B4DPD5 Ubiquitin thioesterase in Homo sapiens

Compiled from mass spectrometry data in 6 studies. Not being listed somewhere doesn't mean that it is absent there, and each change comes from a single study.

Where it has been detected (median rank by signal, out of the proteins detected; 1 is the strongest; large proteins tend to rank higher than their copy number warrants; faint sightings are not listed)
breast	#1100 of 7300 (1 study)
T2 cells	#900 of 4700 (1 study)
coronary artery smooth muscle cells	#850 of 3700 (2 studies, 600 to 1100)
craniopharyngioma	#1300 of 5300 (1 study)
hTERT-BJ-5ta fibroblasts	#1000 of 2300 (1 study)